Title: Protein FAM234A (FAM234A), Homo sapiens (entries 1 to 205 of 410)

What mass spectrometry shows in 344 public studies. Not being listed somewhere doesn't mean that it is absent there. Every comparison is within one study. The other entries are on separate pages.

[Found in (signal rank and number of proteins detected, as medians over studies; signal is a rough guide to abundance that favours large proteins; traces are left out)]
temporal artery	rank 840 of 4200 (1 study)
occipital artery	rank 860 of 4200 (1 study)
induced hepatocytes	rank 1400 of 5900 (1 study)
jejunal enterocytes	rank 1500 of 6200 (1 study)
blood platelets	rank 1300 of 4100 (1 study)
Kasumi-1 cells	rank 1400 of 4500 (1 study)
Ewing sarcoma cells	rank 1800 of 7300 (1 study)
OV231 cells	rank 1800 of 7200 (1 study)
diffuse intrinsic pontine glioma cells	rank 1400 of 3800 (1 study)
proximal tubular epithelial cells	rank 1900 of 6400 (1 study)
blood	rank 1400 of 3400 (1 study)
jejunal mucosa	rank 2000 of 6400 (1 study)
intestine	rank 1200 of 2200 (1 study)
PEO1 cells	rank 2100 of 6300 (1 study)
jejunal enteroids	rank 2300 of 6700 (1 study)
infected red blood cells (Plasmodium falciparum with Homo sapiens)	rank 1200 of 1900 (1 study)
platelets	rank 1700 of 3500 (3 studies, 1500 to 2300)
cultured adipocytes	rank 2200 of 6000 (1 study)
embryonic stem cells	rank 2700 of 8300 (2 studies, 2300 to 3200)
MDA-MB-415 cells	rank 1900 of 4000 (1 study)
trophectoderm-like cells	rank 2800 of 8600 (1 study)
iPSC-derived astrocytes (Homo sapiens with JC polyomavirus)	rank 2700 of 7600 (1 study)
astrocytes (Homo sapiens with Human immunodeficiency virus 1 with Severe acute respiratory syndrome coronavirus 2)	rank 2400 of 5600 (1 study)
astrocytes (Homo sapiens with Severe acute respiratory syndrome coronavirus 2)	rank 2500 of 5600 (1 study)
subcutaneous adipose tissue	rank 2100 of 3900 (1 study)
AsPC-1 cells	rank 2500 of 5300 (2 studies, 1900 to 3100)
astrocytes	rank 2600 of 5600 (1 study)
LS1034 cells	rank 3100 of 7900 (1 study)
bile duct	rank 2500 of 4600 (1 study)
hepatic stellate cells	rank 2900 of 6400 (1 study)
TT cells	rank 3300 of 8100 (1 study)
HFF-1 cells	rank 3100 of 7200 (2 studies, 3000 to 3300)
Merkel cell carcinoma xenograft tumor (Homo sapiens with Mus musculus)	rank 3800 of 11000 (1 study)
SaOS-2 cells	rank 3100 of 7000 (1 study)
differentiated neural progenitor cells	rank 2900 of 5900 (1 study)
OCI-AML3 cells	rank 2500 of 4300 (1 study)
dermal fibroblasts	rank 3000 of 6200 (4 studies, 1900 to 3500)
iPSC-derived podocytes	rank 2200 of 3400 (1 study)
3D bone model	rank 2200 of 3300 (1 study)
OE33 cells	rank 2800 of 5500 (1 study)
GP2d cells	rank 3300 of 6700 (1 study)
fibroblasts (Homo sapiens with Human betaherpesvirus 5)	rank 3300 of 6900 (1 study)
U937 cells	rank 2600 of 4400 (1 study)
A673 cells	rank 3200 of 6300 (1 study)
iPSC-derived astrocytes	rank 3400 of 6800 (4 studies, 2600 to 4500)
valve interstitial cells	rank 3600 of 7600 (1 study)
glioblastoma cells	rank 3800 of 8700 (2 studies, 3700 to 4000)
hepatocytes	rank 3000 of 5200 (2 studies, 2500 to 3400)
iPSC-derived neurons	rank 3800 of 8100 (3 studies, 2800 to 5700)
GSC456 glioblastoma stem cells	rank 3500 of 7000 (1 study)
peripheral blood mononuclear cells	rank 3400 of 6600 (1 study)
cerebral organoids	rank 3600 of 7200 (2 studies, 3400 to 3800)
skin fibroblasts	rank 3200 of 5800 (2 studies, 1800 to 4600)
hESC-derived organoids	rank 3600 of 7200 (1 study)
iPSC-derived retinal pigment epithelium	rank 3700 of 7600 (1 study)
thoracic aorta	rank 3500 of 6800 (1 study)
MCF7 and T47D cells	rank 3700 of 7400 (1 study)
fibroblasts	rank 3600 of 7200 (2 studies, 3400 to 3900)
left ventricle	rank 3500 of 6700 (2 studies, 2600 to 4400)
granulosa cells	rank 2900 of 4600 (1 study)
renal proximal tubular epithelial cells (Homo sapiens with BK polyomavirus)	rank 3800 of 7500 (1 study)
GAMG cells	rank 3600 of 7000 (2 studies, 3300 to 3900)
KYSE-270 cells	rank 4000 of 8300 (1 study)
OV81.2 cells	rank 3700 of 7200 (1 study)
KGN cells	rank 3000 of 4600 (2 studies, 2700 to 3200)
renal proximal tubular epithelial cells	rank 3800 of 7500 (1 study)
KM12 cells	rank 2900 of 4300 (1 study)
HAP1 cells	rank 4000 of 7900 (4 studies, 3400 to 5600)
HepG2 cells	rank 4100 of 8200 (7 studies, 810 to 5200)
iPSC-derived cardioids	rank 3100 of 4600 (1 study)
U-87 MG cells	rank 3900 of 7400 (1 study)
H4 cells	rank 3300 of 5100 (1 study)
colon goblet cells	rank 3700 of 6800 (1 study)
iPSC-derived neuronal cells	rank 4000 of 7600 (1 study)
induced neurons	rank 4000 of 7600 (3 studies, 3700 to 5000)
MFM223 and MDA-MB-231 cells	rank 3800 of 6900 (1 study)
glioma stem cells	rank 4200 of 8500 (2 studies, 3700 to 4700)
1321N1 cells	rank 4800 of 11000 (1 study)
1BR3-hTERT cells	rank 4000 of 7400 (1 study)
SU.86.86 cells	rank 4100 of 7900 (1 study)
foreskin fibroblasts	rank 4000 of 7200 (1 study)
iPSC-derived cardiac cells	rank 3800 of 6800 (1 study)
liver	rank 3400 of 5200 (4 studies, 1900 to 4400)
gastric cancer cell lines	rank 4100 of 7500 (1 study)
SW480 cells	rank 4300 of 8200 (4 studies, 3000 to 5600)
NT2-D1 cells	rank 3300 of 4800 (1 study)
myotubes	rank 3300 of 4800 (1 study)
HFF-1 cells (Homo sapiens with Human betaherpesvirus 5)	rank 3400 of 5100 (1 study)
U251 cells	rank 3500 of 5400 (1 study)
Caco-2 cells	rank 3500 of 5200 (1 study)
KG-1a cells	rank 3700 of 6000 (1 study)
U2OS cells	rank 4500 of 8700 (3 studies, 3700 to 5200)
pericytes (Homo sapiens with Severe acute respiratory syndrome coronavirus 2)	rank 3900 of 6500 (1 study)
MCF-7 cells	rank 4200 of 7400 (11 studies, middle half 3600 to 4600)
KM12L4a cells	rank 3600 of 5600 (1 study)
liver metastasis	rank 4100 of 7000 (1 study)
sperm	rank 4000 of 6800 (2 studies, 3400 to 4600)
DLD-1 cells	rank 4600 of 8900 (3 studies, 3400 to 5300)
A549 cells	rank 4300 of 7700 (12 studies, middle half 3600 to 4800)
pericytes (Homo sapiens with Human immunodeficiency virus 1 with Severe acute respiratory syndrome coronavirus 2)	rank 3900 of 6500 (1 study)
HEK293 cells	rank 4300 of 7700 (9 studies, middle half 4000 to 5400)
skin tumor	rank 3900 of 6500 (1 study)
NCI-H2030 cells	rank 3900 of 6200 (1 study)
LM2 cells	rank 4200 of 7400 (1 study)
intestinal organoid monolayers (Homo sapiens with microbial community)	rank 3900 of 6300 (1 study)
kidney tubulointerstitium	rank 4100 of 6800 (1 study)
MV4-11 cells	rank 4000 of 6600 (2 studies, 2500 to 5600)
D283 Med cells	rank 4800 of 9600 (1 study)
N/TERT-1 keratinocytes	rank 4100 of 6900 (1 study)
urothelial cells	rank 4300 of 7500 (1 study)
Huh7 cells	rank 4300 of 7400 (5 studies, 2500 to 5400)
22Rv1 cells	rank 4100 of 6600 (2 studies, 3300 to 4800)
iPSC-derived cardiomyocytes	rank 4000 of 6500 (3 studies, 3400 to 4600)
mammary xenograft tumor (Homo sapiens with Mus musculus)	rank 4500 of 8100 (1 study)
SEM cells	rank 4500 of 8100 (1 study)
SW1990 cells	rank 4200 of 7000 (1 study)
liver spheroids	rank 3900 of 5900 (1 study)
MD55A3 cells	rank 4400 of 7700 (1 study)
colon organoids	rank 4300 of 7500 (1 study)
T47D cells	rank 4000 of 6400 (2 studies)
PC-3 cells	rank 4400 of 7600 (3 studies, 2800 to 6100)
Hs 578T cells	rank 3800 of 5800 (1 study)
urothelial cells (Homo sapiens with BK polyomavirus)	rank 4400 of 7500 (1 study)
embryoid bodies	rank 4300 of 7200 (1 study)
HL-60 cells	rank 3800 of 5700 (1 study)
colorectal cancer organoids	rank 4100 of 6400 (1 study)
EGI-1 cells	rank 3900 of 5800 (1 study)
germinal vesicle oocytes	rank 3900 of 6000 (1 study)
A549-hACE2 cells	rank 4200 of 6700 (1 study)
iPSC-derived myoblasts	rank 3900 of 5700 (1 study)
SNU-423 cells	rank 4200 of 6600 (1 study)
induced pluripotent stem cells	rank 4500 of 7800 (12 studies, middle half 3300 to 5000)
cultured cancer cells	rank 4700 of 8300 (1 study)
HEK293T cells	rank 4700 of 8200 (4 studies, 4000 to 6400)
PANC-1 cells	rank 4600 of 7800 (3 studies, 4100 to 5700)
OVCAR-3 cells	rank 4800 of 8700 (2 studies, 2700 to 6900)
A549-hACE2 cells (Homo sapiens with Severe acute respiratory syndrome coronavirus 2)	rank 4200 of 6700 (1 study)
SW620 cells	rank 4600 of 7900 (1 study)
hTERT RPE-1 cells	rank 4600 of 7800 (2 studies, 4400 to 4800)
pericytes	rank 4200 of 6500 (1 study)
SH-SY5Y cells	rank 4800 of 8600 (8 studies, middle half 4400 to 5100)
SET-2 cells	rank 4000 of 5900 (1 study)
K562 cells	rank 4500 of 7400 (6 studies, 2700 to 5100)
adrenal gland	rank 4100 of 6300 (1 study)
patient-derived tumoroids	rank 4300 of 6600 (1 study)
myocardium	rank 4100 of 6000 (1 study)
HaCaT cells	rank 5000 of 9000 (2 studies, 4300 to 5600)
liver sinusoidal endothelial cells	rank 4300 of 6800 (1 study)
osteoblasts	rank 4400 of 7100 (1 study)
metastatic pancreatic ductal adenocarcinoma tumor	rank 4400 of 7000 (1 study)
HT-1080 cells	rank 4900 of 8500 (2 studies, 4700 to 5000)
synovial fibroblasts	rank 4100 of 6000 (1 study)
enteroids	rank 4200 of 6300 (1 study)
kidney tubular epithelial cells	rank 5100 of 9200 (1 study)
telencephalic organoids	rank 4100 of 5900 (1 study)
SK-MEL-28 cells	rank 5500 of 11000 (1 study)
Calu-3 cells (Homo sapiens with Severe acute respiratory syndrome coronavirus 2)	rank 4600 of 7400 (1 study)
blood outgrowth endothelial cells	rank 4900 of 8300 (1 study)
COR-L24 cells	rank 4900 of 8500 (1 study)
organotypic epidermis	rank 4400 of 6700 (1 study)
pancreatic cancer cells	rank 4500 of 7000 (2 studies, 4100 to 4900)
iPSC-derived neural cells	rank 4900 of 8300 (1 study)
A549 cells (Homo sapiens with Influenza A virus)	rank 5100 of 8800 (2 studies, 3900 to 6200)
SW1463 cells	rank 5000 of 8600 (1 study)
Ishikawa cells	rank 4500 of 6800 (1 study)
breast	rank 4600 of 7300 (1 study)
A549 cells (Homo sapiens with Simian adenovirus Y25 with Severe acute respiratory syndrome coronavirus 2)	rank 4400 of 6400 (1 study)
mesenchymal stem cells	rank 4600 of 7200 (2 studies, 4500 to 4700)
VCaP cells	rank 4600 of 7100 (1 study)
HT-29 cells	rank 5300 of 9400 (2 studies, 5100 to 5600)
pancreatic neuroendocrine neoplasm	rank 4600 of 7000 (1 study)
lentoid bodies	rank 5100 of 8700 (1 study)
BT-549 cells	rank 4700 of 7200 (2 studies, 4200 to 5200)
ARPE-19 cells	rank 5000 of 8300 (1 study)
Huh7 cells (Homo sapiens with MERS coronavirus)	rank 4600 of 6900 (1 study)
MEL202 R625G-DEG cells	rank 4900 of 7900 (1 study)
HUVEC	rank 5300 of 8900 (2 studies, 4600 to 5900)
WM239A cells	rank 4700 of 7200 (1 study)
LPS141 cells	rank 4600 of 6600 (1 study)
RC-K8 cells	rank 5000 of 7800 (1 study)
endothelial colony forming cells	rank 5200 of 8300 (1 study)
liver endothelial cells	rank 5200 of 8400 (1 study)
Hep3B2.1-7 cells	rank 4600 of 6600 (1 study)
pancreatic tumor	rank 4900 of 7600 (1 study)
aortic endothelial cells	rank 5300 of 8600 (1 study)
A375 cells	rank 5300 of 8600 (2 studies, 4400 to 6100)
QBI-293 cells	rank 4800 of 7000 (1 study)
colorectal tumor	rank 5700 of 10000 (1 study)
NCI-H1568 cells	rank 4900 of 7200 (1 study)
cardiac endothelial cells	rank 5300 of 8400 (1 study)
prostate cancer organoids	rank 4900 of 7100 (1 study)
OCI-Ly1 cells	rank 5100 of 7900 (1 study)
LS180 cells	rank 6000 of 11000 (1 study)
MIA PaCa-2 cells	rank 5000 of 7400 (2 studies, 4300 to 5700)
A431 cells	rank 5200 of 8000 (2 studies, 5100 to 5300)
MEG-01 cells	rank 5000 of 7300 (2 studies, 4900 to 5200)
HCT116 cells	rank 5700 of 9100 (2 studies, 4700 to 6600)
MDA-MB-231 cells	rank 5700 of 9300 (5 studies, 2900 to 6500)
leukemic stem/progenitor cells	rank 5300 of 7800 (1 study)
NCI-H1975 cells	rank 5400 of 7900 (1 study)
brain endothelial cells	rank 5600 of 8500 (1 study)
hippocampal graft (Homo sapiens with Mus musculus)	rank 5300 of 7600 (1 study)
CD4+ T cells	rank 5300 of 7700 (1 study)
Flp-In T-REx 293 cells	rank 5500 of 8300 (1 study)
kidney endothelial cells	rank 5600 of 8500 (1 study)